== MIF4G domain-containing protein (Mif4gd), Rattus norvegicus [Q6AXU7] ==

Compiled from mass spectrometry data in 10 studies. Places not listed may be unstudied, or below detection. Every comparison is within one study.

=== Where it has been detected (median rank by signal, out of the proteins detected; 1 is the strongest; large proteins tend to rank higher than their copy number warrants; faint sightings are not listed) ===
PC12 cells; #1800 of 3900 (1 study)
liver; #2500 of 4600 (3 studies, 1700 to 4200)
INS-1E cells; #4800 of 10000 (1 study)
heart; #3600 of 5500 (2 studies, 2600 to 4600)
left ventricle; #3700 of 5400 (1 study)
neurointermediate lobe of pituitary; #4200 of 7000 (1 study)
primitive heart tube; #4900 of 7100 (1 study)

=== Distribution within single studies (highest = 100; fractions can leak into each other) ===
fractions of INS-1E cells: cytoplasm 100, whole 27, nucleus 13, membranes 6

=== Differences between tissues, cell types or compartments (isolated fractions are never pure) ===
cytoplasm vs total lysate [Rattus norvegicus INS-1E cells]: 2.7-fold higher (n=3)
membrane fraction vs total lysate [Rattus norvegicus INS-1E cells]: 5.9-fold lower (n=3)
nucleus vs total lysate [Rattus norvegicus INS-1E cells]: 2.3-fold lower (n=3)